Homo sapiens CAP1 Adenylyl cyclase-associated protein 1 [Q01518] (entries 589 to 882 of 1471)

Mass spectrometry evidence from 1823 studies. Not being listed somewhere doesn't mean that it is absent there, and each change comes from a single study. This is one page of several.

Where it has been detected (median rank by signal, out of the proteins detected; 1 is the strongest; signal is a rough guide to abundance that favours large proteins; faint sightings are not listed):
• fibroblastic foci; #210 of 2000 (2 studies, 160 to 260)
• proximal tubular epithelial cells; #370 of 6400 (1 study)
• SK-N-BE(2) cells; #380 of 6600 (2 studies, 320 to 440)
• right atrium; #340 of 5200 (2 studies, 270 to 410)
• high-grade glioma; #280 of 3500 (2 studies, 220 to 330)
• VM-Cub-1 cells; #230 of 2400 (1 study)
• kidney organoids; #290 of 3800 (2 studies, 220 to 370)
• lens; #140 of 880 (2 studies, 120 to 160)
• coronary artery; #140 of 880 (1 study)
• stem cell-derived cerebral organoids; #350 of 5600 (1 study)
• gastric tumor tissue immune cells; #190 of 1600 (1 study)
• saliva; #110 of 500 (16 studies, middle half 95 to 150)
• substantia nigra; #270 of 3200 (4 studies, 190 to 470)
• NB1 cells; #430 of 8300 (2 studies, 360 to 500)
• HMC3 cells; #430 of 8100 (2 studies, 59 to 800)
• trigeminal ganglion; #230 of 2300 (1 study)
• UPMD2 cells; #270 of 3200 (1 study)
• bronchoalveolar lavage fluid (Homo sapiens with Severe acute respiratory syndrome coronavirus 2); #130 of 720 (1 study)
• T-REx-293 cells; #410 of 7100 (2 studies, 330 to 480)
• A549-ACE2 cells; #360 of 5700 (3 studies, 170 to 460)
• MKN cells; #230 of 2200 (1 study)
• SK-BR-3 cells; #360 of 5600 (3 studies, 340 to 600)
• oocytes; #210 of 1900 (1 study)
• Ewing sarcoma xenograft tumors (Homo sapiens with Mus musculus); #360 of 5600 (1 study)
• HaCaT cells; #230 of 2300 (10 studies, middle half 180 to 300)
• HEK293 cells; #360 of 5400 (51 studies, middle half 240 to 490)
• cerebral organoids; #360 of 5400 (9 studies, middle half 240 to 400)
• intestine; #240 of 2400 (2 studies, 160 to 320)
• dermis; #240 of 2300 (3 studies, 180 to 270)
• skull bone marrow; #320 of 4300 (1 study)
• arterial media; #130 of 670 (1 study)
• colon cancer cells; #390 of 6100 (1 study)
• QH cells; #300 of 3500 (1 study)
• JeKo-1 cells; #370 of 5500 (1 study)
• MFM223 and MDA-MB-231 cells; #420 of 6900 (1 study)
• RD cells (Homo sapiens with Enterovirus A71); #260 of 2600 (1 study)
• SW480 cells; #410 of 6700 (8 studies, middle half 290 to 460)
• A549-ACE2 cells (Homo sapiens with Severe acute respiratory syndrome coronavirus 2); #380 of 5700 (3 studies, 140 to 460)
• NUGC cells; #240 of 2200 (1 study)
• esophageal epithelium; #250 of 2500 (1 study)
• A2780 cells; #400 of 6100 (4 studies, 190 to 610)
• saliva (microbial community with Homo sapiens); #170 of 1100 (1 study)
• small intestine epithelium; #150 of 890 (1 study)
• mitral valve; #280 of 3000 (1 study)
• Ramos cells; #340 of 4500 (5 studies, 300 to 350)
• prostate cancer cells; #430 of 7100 (3 studies, 370 to 1300)
• patient-derived glioblastoma cells; #330 of 4100 (1 study)
• liver spheroids; #310 of 3700 (2 studies, 180 to 450)
• NBL-S cells; #320 of 3900 (1 study)
• ileal surface epithelium; #170 of 1100 (1 study)
• SW620 cells; #370 of 5000 (6 studies, 260 to 570)
• MCF7-TR cells; #190 of 1300 (1 study)
• RPMI-8226 cells; #360 of 4900 (3 studies, 200 to 980)
• iPS cells; #300 of 3400 (5 studies, 260 to 540)
• telencephalic organoids; #400 of 5900 (1 study)
• breast; #250 of 2300 (6 studies, 120 to 350)
• adrenal gland; #420 of 6300 (3 studies, 380 to 460)
• ES-2 cells; #370 of 4800 (1 study)
• HEK293 Flp-In cells; #490 of 8400 (1 study)
• MCF7 cells; #350 of 4200 (37 studies, middle half 260 to 520)
• articular cartilage; #330 of 3800 (2 studies, 270 to 390)
• esophagus; #280 of 2800 (6 studies, 130 to 410)
• dorsolateral prefrontal cortex; #290 of 2800 (1 study)
• OVCAR-3 cells; #460 of 7300 (3 studies, 300 to 1700)
• LS174T cells; #370 of 4700 (2 studies, 310 to 430)
• air-liquid interface bronchial epithelial cultures (Homo sapiens with Rhinovirus C); #240 of 1900 (1 study)
• brainstem organoids; #300 of 3000 (1 study)
• pancreatic islets; #370 of 4700 (3 studies, 310 to 800)
• choroid plexus organoids; #440 of 6300 (1 study)
• bone marrow plasma cells; #390 of 4900 (2 studies, 180 to 590)
• sural nerve; #170 of 920 (1 study)
• PL45 cells; #280 of 2500 (1 study)
• ReN-derived astrocytes; #270 of 2300 (1 study)
• temporal lobe; #340 of 3800 (1 study)
• LNCaP-abl cells; #240 of 1900 (1 study)
• iPSC-derived cardiac cells; #470 of 6800 (1 study)
• epithelial cells; #300 of 2900 (1 study)
• lung alveoli; #230 of 1700 (1 study)
• SK-N-BE(2) cells (Homo sapiens with Human alphaherpesvirus 3); #420 of 5600 (1 study)
• drain fluid; #220 of 1500 (1 study)
• HCC1937 cells; #360 of 4100 (1 study)
• jejunal enteroids; #470 of 6700 (1 study)
• SQ20B cells; #320 of 3200 (1 study)
• olfactory mucosa; #330 of 3300 (1 study)
• middle temporal gyrus; #330 of 3200 (1 study)
• intervertebral disc (Homo sapiens with Mycobacterium tuberculosis); #210 of 1400 (1 study)
• lung adenocarcinoma; #400 of 4800 (2 studies, 260 to 540)
• LN-18 cells; #270 of 2300 (1 study)
• HEK293T cells; #410 of 5100 (48 studies, middle half 280 to 510)
• BPH1 cells; #230 of 1600 (1 study)
• semen; #210 of 1300 (2 studies, 190 to 220)
• glioblastoma tumor; #330 of 3100 (1 study)
• skin; #250 of 1800 (15 studies, middle half 150 to 290)
• endometrium; #370 of 4000 (1 study)
• occipital artery; #380 of 4200 (1 study)
• 92-1 cells; #320 of 2900 (1 study)
• cervix; #130 of 460 (1 study)
• abdominal aorta; #140 of 600 (1 study)
• MO3.13 cells; #250 of 1800 (4 studies, 220 to 330)
• OVSAHO cells; #420 of 5000 (1 study)
• surgical drain fluid; #250 of 1700 (1 study)
• HCT-15 cells; #460 of 5900 (2 studies, 200 to 720)
• mammary gland; #180 of 950 (1 study)
• ChiPS4 cells; #370 of 3900 (1 study)
• hippocampus; #390 of 4100 (4 studies, 140 to 700)
• double-positive cells; #460 of 5800 (1 study)
• Merkel cell carcinoma xenograft tumor (Homo sapiens with Mus musculus); #620 of 11000 (1 study)
• small airway; #310 of 2600 (1 study)
• iPSC-derived midbrain dopaminergic neurons; #500 of 6800 (2 studies, 360 to 640)
• SW1463 cells; #560 of 8600 (1 study)
• bile; #270 of 2000 (2 studies, 270 to 280)
• Burkitt lymphoma tumor; #420 of 4900 (1 study)
• skeletal muscle interstitial fluid; #120 of 380 (1 study)
• peripheral nerve; #130 of 450 (1 study)
• A549-ACE2 cells (Homo sapiens with Severe acute respiratory syndrome-related coronavirus); #460 of 5700 (1 study)
• blastocyst; #470 of 5800 (1 study)
• T47D cells; #400 of 4300 (8 studies, middle half 300 to 470)
• kidney cortex; #350 of 3100 (3 studies, 210 to 360)
• OMM2.3 cells; #360 of 3300 (1 study)
• LN-229 cells; #280 of 2000 (2 studies, 230 to 320)
• T24 cells; #410 of 4400 (4 studies, 180 to 1100)
• CuFi-5 cells; #380 of 3700 (1 study)
• sensorimotor cortex; #360 of 3200 (1 study)
• olfactory bulb; #350 of 3000 (2 studies, 210 to 490)
• pancreatic stroma; #280 of 2000 (1 study)
• colorectal adenoma; #460 of 5200 (2 studies, 250 to 670)
• QBI-293 cells; #530 of 7000 (1 study)
• cerebral cortex; #470 of 5500 (5 studies, 180 to 900)
• ACH-3P cells; #330 of 2600 (1 study)
• adipocytes; #400 of 3700 (2 studies, 180 to 610)
• Patu-T cells; #340 of 2800 (1 study)
• stem cell-derived cardiomyocyte aggregates; #410 of 4000 (1 study)
• craniopharyngioma; #390 of 3600 (1 study)
• transplanted colon organoids; #450 of 4700 (1 study)
• bile duct; #350 of 2800 (2 studies, 170 to 530)
• vertebra bone marrow; #490 of 5400 (1 study)
• brain; #420 of 3800 (5 studies, 150 to 870)
• skin tumor; #400 of 3500 (2 studies, 68 to 730)
• Huh7 cells (Homo sapiens with Poliovirus); #290 of 1800 (1 study)
• jaw bone; #93 of 190 (1 study)
• seminal plasma; #190 of 780 (1 study)
• SUIT-2.028 cells; #290 of 1700 (1 study)
• ovary; #410 of 3600 (2 studies, 360 to 460)
• NCI-H292 cells; #310 of 2000 (1 study)
• H1975 cells; #380 of 3000 (1 study)
• iPSC-derived cardiomyocytes; #470 of 4600 (8 studies, middle half 280 to 770)
• Mast97 cells; #650 of 8700 (1 study)
• dental pulp; #200 of 870 (1 study)
• frontal cortex; #410 of 3500 (6 studies, 300 to 580)
• CHME3 cells; #430 of 3800 (1 study)
• SF188 cells; #370 of 2800 (1 study)
• pancreas; #360 of 2600 (7 studies, 140 to 3000)
• mature scar; #270 of 1400 (1 study)
• brainstem; #460 of 4000 (1 study)
• oral squamous cell carcinoma; #490 of 4600 (1 study)
• MAST109 cells; #670 of 8700 (1 study)
• KCNR cells; #680 of 8700 (1 study)
• amygdala; #300 of 1700 (1 study)
• occipital cortex; #450 of 3800 (1 study)
• MKN45 cells; #360 of 2400 (1 study)
• platelet-rich fibrin; #99 of 180 (1 study)
• neurons; #560 of 5800 (1 study)
• left ventricle; #520 of 5000 (5 studies, 390 to 1000)
• Huh7 cells (Homo sapiens with Zika virus); #310 of 1800 (1 study)
• NCI-H23 cells; #570 of 6100 (2 studies, 240 to 900)
• Expi293F cells; #430 of 3400 (1 study)
• cerebral thrombus; #170 of 530 (1 study)
• NIH:OVCAR-3 cells; #520 of 4900 (1 study)
• brain organoids (Homo sapiens with Oropouche virus); #540 of 5200 (1 study)
• medulloblastoma; #660 of 7700 (2 studies, 280 to 1000)
• SW48 cells; #440 of 3400 (1 study)
• medulla-derived Silk-Ovarioids; #180 of 580 (1 study)
• cerebellum; #460 of 3700 (5 studies, 310 to 1000)
• temporal artery; #490 of 4200 (1 study)
• MDA-MB-415 cells; #480 of 4000 (1 study)
• exocrine pancreas parenchyma; #380 of 2500 (1 study)
• rectal cancer; #480 of 4000 (1 study)
• OV81.2 cells; #650 of 7200 (1 study)
• neuroblastoma cells; #310 of 1600 (3 studies, 180 to 360)
• NUGC-4 cells; #370 of 2300 (1 study)
• liver; #530 of 4700 (21 studies, middle half 330 to 740)
• SiHa cells; #300 of 1400 (1 study)
• AMO-1 cells; #500 of 3900 (2 studies, 370 to 630)
• HSC-6 cells; #460 of 3200 (1 study)
• prefrontal cortex; #330 of 1600 (3 studies, 320 to 550)
• OE33 cells; #550 of 4600 (2 studies, 360 to 750)
• NLF cells; #490 of 3600 (1 study)
• chorionic villi; #280 of 1100 (2 studies, 160 to 390)
• cerebellar cortex; #320 of 1500 (1 study)
• gastric tumor stroma; #320 of 1500 (1 study)
• SupT1 cells; #400 of 2300 (1 study)
• induced hepatocytes; #640 of 5900 (1 study)
• SCC-25 cells; #480 of 3300 (1 study)
• hepatocyte spheroids; #470 of 3200 (3 studies, 360 to 500)
• gastric tumor tissue; #320 of 1500 (1 study)
• white matter; #380 of 2000 (6 studies, 110 to 600)
• reticulocytes; #290 of 1200 (1 study)
• neural retina; #240 of 810 (1 study)
• SU-DIPGXIII cells; #430 of 2600 (1 study)
• pheochromocytoma cells; #510 of 3600 (1 study)
• SK-N-BE(2)-C cells; #590 of 4700 (1 study)
• prostate tumor xenograft; #330 of 1500 (1 study)
• IGROV1 cells; #620 of 5200 (1 study)
• WaGa cells (Homo sapiens with Merkel cell polyomavirus); #560 of 4200 (1 study)
• 22Rv1 cells; #610 of 5000 (8 studies, middle half 520 to 890)
• LNCaP cells; #610 of 5000 (8 studies, middle half 390 to 760)
• cortex-derived Silk-Ovarioids; #210 of 580 (1 study)
• left atrial appendage; #410 of 2200 (1 study)
• HD-MB03 cells; #570 of 4300 (2 studies, 500 to 650)
• HFF cells infected with parasites (Toxoplasma gondii with Homo sapiens); #560 of 4000 (1 study)
• parietal cortex; #540 of 3700 (1 study)
• breast cell lines; #430 of 2300 (1 study)
• differentiated neurons; #500 of 3200 (1 study)
• pluripotent stem cells; #670 of 5600 (1 study)
• MKL-1 cells (Homo sapiens with Merkel cell polyomavirus); #560 of 3900 (1 study)
• epiretinal membrane; #300 of 1200 (1 study)
• LUHMES cells; #620 of 4700 (2 studies, 580 to 650)
• cardiac microtissue; #520 of 3300 (1 study)
• teratoma; #530 of 3400 (1 study)
• thyroid; #400 of 1900 (3 studies, 320 to 440)
• iPSC-derived skeletal muscle cells; #310 of 1200 (1 study)
• muscle-tendon tissue; #500 of 3000 (1 study)
• LNCaP AI cells; #760 of 6700 (1 study)
• glioblastoma stem cells; #500 of 2900 (2 studies, 130 to 870)
• sperm; #470 of 2600 (9 studies, middle half 420 to 740)
• RH36 cells; #610 of 4300 (1 study)
• cultured adipocytes; #720 of 6000 (1 study)
• kidney; #510 of 3000 (9 studies, middle half 310 to 650)
• HK-2 cells; #640 of 4600 (2 studies, 380 to 900)
• epidermal keratinocytes; #510 of 2900 (3 studies, 85 to 580)
• cardiac organoids; #690 of 5200 (2 studies, 600 to 770)
• VL-17A cells; #740 of 6100 (1 study)
• skull; #620 of 4200 (2 studies, 320 to 920)
• primary hepatocytes; #680 of 4900 (3 studies, 660 to 880)
• hESC-derived organoids; #820 of 7200 (1 study)
• tubulointerstitium; #350 of 1300 (1 study)
• meninges; #520 of 2800 (2 studies, 400 to 640)
• N/TERT-1 keratinocytes; #810 of 6900 (1 study)
• CA1 region of hippocampus; #720 of 5300 (1 study)
• C-33 A cells; #360 of 1400 (1 study)
• NCM460 cells; #360 of 1300 (1 study)
• HepaRG cells; #460 of 2200 (3 studies, 370 to 520)
• Huh7 xenograft tumor (Homo sapiens with Mus musculus); #660 of 4400 (1 study)
• entorhinal cortex; #680 of 4800 (1 study)
• PeTa cells; #620 of 3700 (1 study)
• medulla oblongata; #550 of 2900 (1 study)
• red blood cells; #260 of 650 (6 studies, 110 to 350)
• right atrial appendage; #650 of 3900 (1 study)
• RT-112 cells; #540 of 2600 (2 studies, 140 to 930)
• MDA-MB-435 cells; #480 of 2000 (1 study)
• bone marrow reticulocytes; #450 of 1700 (1 study)
• blood; #330 of 950 (3 studies, 180 to 1000)
• iPSC-derived podocytes; #630 of 3400 (1 study)
• EBC-1 cells; #760 of 5000 (2 studies, 650 to 880)
• GSC456 glioblastoma stem cells; #910 of 7000 (1 study)
• intervertebral disc; #410 of 1400 (1 study)
• amniotic fluid cells; #460 of 1800 (3 studies, 320 to 580)
• NCI-H660 cells; #1100 of 9500 (1 study)
• outer annulus fibrosus; #430 of 1500 (1 study)
• motor cortex; #620 of 3000 (1 study)
• OCI-AML2 cells; #760 of 4400 (2 studies, 84 to 1400)
• fibroblasts (Homo sapiens with Human betaherpesvirus 5); #950 of 6900 (1 study)
• H460 cells; #800 of 4800 (2 studies, 560 to 1000)
• medulloblastoma tumor; #1100 of 8300 (1 study)
• H1944 cells; #600 of 2700 (1 study)
• IMR-32 cells; #660 of 3200 (1 study)
• kidney tubules; #820 of 5000 (1 study)
• exocrine pancreas; #890 of 5800 (2 studies, 750 to 1000)
• Huh7 cells (Homo sapiens with Dengue virus); #500 of 1800 (1 study)
• right ventricle myocardium; #600 of 2600 (1 study)
• hepatocytes; #710 of 3500 (7 studies, 280 to 1100)
• vertebral bone; #220 of 360 (1 study)
• stem cell-derived islets; #820 of 4700 (1 study)
• VCaP cells; #1000 of 7100 (1 study)
• synovial fluid; #210 of 310 (1 study)
• dental plaque (microbial community with Homo sapiens); #600 of 2500 (1 study)
• BE(2)-C cells; #900 of 5400 (2 studies, 830 to 960)
• gingival epithelial cells; #420 of 1100 (1 study)
• kidney stone; #250 of 400 (1 study)
• duodenum; #450 of 1300 (2 studies, 430 to 480)
• SaOS-2 cells; #920 of 5400 (2 studies, 870 to 960)
• myocardium; #670 of 2800 (1 study)
• HBLAK cells; #630 of 2400 (1 study)
• breast lobules; #380 of 900 (1 study)
• maternal-fetal contact region; #450 of 1200 (1 study)
• B-ALL cells; #550 of 1800 (1 study)
• perirhinal cortex; #960 of 4900 (1 study)
• outer foreskin; #340 of 600 (1 study)
• cartilage; #350 of 620 (1 study)
• diffuse intrinsic pontine glioma cells; #710 of 2600 (1 study)
• heart left ventricle; #780 of 3100 (5 studies, 500 to 1700)
• blood plasma; #340 of 560 (9 studies, middle half 320 to 370)
• inner foreskin; #350 of 580 (1 study)
• left ventricle myocardium; #780 of 2700 (2 studies, 520 to 1000)